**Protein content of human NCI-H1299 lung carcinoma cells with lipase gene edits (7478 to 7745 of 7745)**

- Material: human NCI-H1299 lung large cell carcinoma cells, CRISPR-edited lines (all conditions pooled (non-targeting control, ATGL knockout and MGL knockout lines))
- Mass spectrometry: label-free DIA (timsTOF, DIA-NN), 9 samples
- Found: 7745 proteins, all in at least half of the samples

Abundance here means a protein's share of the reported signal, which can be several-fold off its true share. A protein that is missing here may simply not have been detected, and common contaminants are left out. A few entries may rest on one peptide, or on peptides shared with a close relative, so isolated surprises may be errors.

gene name	abundance (ppm)	seen in
FOSL2	3	9/9
PPP2R3B	3	8/9
KLHL8	3	6/9
APOBEC3D	3	8/9
WDTC1	3	9/9
MLLT10	3	8/9
SLC36A1	3	8/9
TEPSIN	3	9/9
SLC20A2	2.9	5/9
ZSCAN25	2.9	5/9
KIAA1586	2.9	5/9
ZNF639	2.9	7/9
IGF1R	2.9	5/9
RNF13	2.9	8/9
ATP11B	2.9	7/9
PTP4A1	2.9	6/9
TINF2	2.9	7/9
GFOD2	2.9	6/9
NECTIN3	2.9	8/9
MOK	2.9	7/9
MDFIC	2.9	8/9
CNNM2	2.9	8/9
WDR17	2.9	5/9
FIGN	2.9	7/9
SLC12A7	2.9	6/9
DCUN1D3	2.9	5/9
PWWP3A	2.8	6/9
C5orf34	2.8	5/9
FOXM1	2.8	6/9
CCDC80	2.8	6/9
KANSL2	2.8	6/9
ICAM5	2.8	8/9
BBS10	2.8	6/9
RFFL	2.8	5/9
ZNF239	2.8	6/9
KITLG	2.8	7/9
DNMT3B	2.8	7/9
PDE4A	2.8	5/9
OGFOD2	2.8	8/9
CLN6	2.8	9/9
ARMC7	2.8	8/9
ARF3	2.8	7/9
SUPT3H	2.8	5/9
SNRNP48	2.7	6/9
KLHL26	2.7	6/9
CNST	2.7	9/9
FAM221A	2.7	5/9
WSB2	2.7	9/9
MCPH1	2.7	5/9
LETM2	2.7	7/9
DCBLD1	2.7	5/9
MAGED4	2.7	9/9
TRERF1	2.7	9/9
DCAF11	2.7	6/9
EME1	2.7	7/9
GPR180	2.7	9/9
PCGF2	2.6	9/9
BTBD10	2.6	5/9
RAP1BL	2.6	5/9
SNAPC2	2.6	6/9
WSB1	2.6	6/9
DOCK11	2.6	8/9
ZNF566	2.6	6/9
TGFBR1	2.6	5/9
PHTF2	2.6	6/9
NEK4	2.6	6/9
ETV3	2.6	7/9
RFX7	2.6	7/9
NCOA1	2.5	6/9
BBS1	2.5	8/9
UBE2Q2	2.5	7/9
SPRY1	2.5	7/9
LEPROT	2.5	9/9
ENTPD5	2.5	6/9
PTPN21	2.5	6/9
SMAD1	2.5	6/9
SLC12A6	2.5	5/9
PLA2G2D	2.5	9/9
FER	2.5	5/9
SLC8A1	2.5	7/9
TAF4B	2.5	7/9
TAF5L	2.5	8/9
MAP3K1	2.4	8/9
GPANK1	2.4	8/9
DHRS3	2.4	7/9
RUNX1	2.4	6/9
ZNF263	2.4	8/9
EVA1B	2.4	9/9
IL31RA	2.4	6/9
CMTM8	2.4	8/9
ADCK1	2.4	5/9
SIRT7	2.4	8/9
EXO1	2.4	9/9
EPHA5	2.4	7/9
ABCB11	2.4	5/9
TRAF3	2.4	7/9
PABIR1	2.4	8/9
SLC4A8	2.4	8/9
BMAL2	2.4	9/9
SRPX	2.4	7/9
CCDC82	2.3	7/9
GLI4	2.3	8/9
SHROOM1	2.3	9/9
COL12A1	2.3	5/9
MICALL2	2.3	6/9
UBXN2A	2.3	9/9
RPAIN	2.3	7/9
JRK	2.3	6/9
ZDHHC21	2.3	9/9
LRRC8E	2.3	6/9
GKAP1	2.3	6/9
PDE3B	2.3	7/9
ARHGAP26	2.3	5/9
COQ2	2.2	8/9
BTD	2.2	9/9
TUBGCP6	2.2	9/9
FCGRT	2.2	6/9
ATP11A	2.2	9/9
MID1IP1	2.2	5/9
DNAJC15	2.2	5/9
MLF1	2.1	8/9
H2BK1	2.1	6/9
LLGL2	2.1	6/9
PCDHGA1	2.1	6/9
KLF5	2.1	8/9
GTF3A	2.1	6/9
ZNF691	2.1	8/9
PLAT	2.1	9/9
LSM11	2.1	5/9
BCDIN3D	2.1	7/9
BCLAF3	2.1	5/9
TIAM1	2.1	5/9
CEP83	2	6/9
RNF26	2	8/9
PDE8A	2	5/9
SNAP25	2	7/9
BRF2	2	6/9
GTDC1	2	5/9
HROB	2	7/9
PLEKHM2	2	6/9
TPST2	2	7/9
SYDE2	2	8/9
ZNF142	2	6/9
NIPSNAP3B	1.9	5/9
NFIX	1.9	5/9
KCTD21	1.9	6/9
PDE7A	1.9	5/9
FBXO2	1.9	5/9
MAGEA2	1.9	6/9
APPBP2	1.9	6/9
UBA52	1.9	5/9
MTHFR	1.9	5/9
EFHC1	1.9	6/9
ZNF335	1.8	6/9
RNASE4	1.8	5/9
DAPK1	1.8	5/9
ADGRA3	1.8	7/9
HMGXB4	1.8	6/9
BLOC1S6	1.8	7/9
ZBTB40	1.8	7/9
CAPN5	1.8	5/9
CLSTN1	1.8	6/9
RAD51D	1.8	5/9
GCNT2	1.8	5/9
RASA4	1.8	5/9
KIAA1549	1.8	5/9
EGFL7	1.8	8/9
HDAC9	1.7	9/9
DKK1	1.7	6/9
LTBP2	1.7	5/9
MBTPS1	1.7	7/9
ADCK5	1.7	7/9
SIAH1	1.7	5/9
THUMPD2	1.7	5/9
CAMK4	1.7	5/9
BMPR2	1.7	7/9
CLCN6	1.7	5/9
ITFG1	1.7	5/9
INO80D	1.6	5/9
SAMTOR	1.6	5/9
SRRD	1.6	8/9
DYNC2I1	1.6	6/9
CYP27C1	1.6	5/9
EP300	1.6	5/9
CCDC14	1.6	5/9
NET1	1.6	5/9
NACC2	1.5	8/9
TNIP2	1.5	6/9
DSE	1.5	5/9
SREBF2	1.5	6/9
ARSK	1.5	5/9
HOXC10	1.5	6/9
ZNF184	1.5	5/9
ZCCHC7	1.5	7/9
SNRNP35	1.5	6/9
E4F1	1.5	6/9
KLHDC10	1.5	7/9
PIK3CG	1.5	5/9
TNFAIP1	1.5	9/9
FAM171A1	1.5	6/9
ABTB1	1.5	5/9
KIF5C	1.5	6/9
TGIF2	1.5	5/9
PKIB	1.5	5/9
OSER1	1.5	8/9
CBX6	1.4	5/9
ABCC10	1.4	6/9
COPS9	1.4	8/9
CHST7	1.4	6/9
BICRAL	1.4	5/9
DCAF12	1.4	5/9
PODXL2	1.4	6/9
UQCC6	1.3	6/9
PLA2G12A	1.3	9/9
C6orf136	1.3	9/9
ETV5	1.3	6/9
MACIR	1.3	5/9
PPDPF	1.3	8/9
HSPA12A	1.3	5/9
TMEM87B	1.3	5/9
CNTROB	1.3	5/9
POGK	1.3	5/9
IPMK	1.3	5/9
ZC3H10	1.3	6/9
CLOCK	1.3	5/9
MBP	1.3	6/9
IRF5	1.3	6/9
AMH	1.3	6/9
PIK3C2B	1.2	5/9
ARV1	1.2	7/9
SREK1IP1	1.2	5/9
PRMT6	1.2	5/9
SMIM11	1.2	6/9
CRAMP1	1.2	5/9
PRSS12	1.2	5/9
ZFP37	1.2	8/9
ZNF771	1.1	9/9
FBXW9	1.1	5/9
BBS2	1.1	5/9
SMUG1	1.1	8/9
TNS3	1.1	5/9
TMEM175	1.1	5/9
MT-CO3	1.1	6/9
AHR	1.1	5/9
SIX1	1.1	5/9
RGPD8	1.1	5/9
PXMP2	1.1	5/9
SLC52A2	1.1	5/9
GEM	1	9/9
ZNF3	1	6/9
ARHGEF9/SPATA13/ARHGEF4	0.99	6/9
ITGB3	0.96	5/9
CEP112	0.92	5/9
RUNX2	0.86	5/9
RGS12	0.86	5/9
DAZAP2	0.85	5/9
RFXANK	0.82	5/9
ANKRD12	0.8	6/9
REXO5	0.8	5/9
FBXW2	0.79	5/9
C2CD2L	0.73	5/9
OXLD1	0.73	6/9
SLC26A6	0.71	5/9
TLCD1	0.69	5/9
CEBPG	0.69	6/9
NEK8	0.5	5/9
SLC36A4	0.48	7/9
FAM210B	0.46	5/9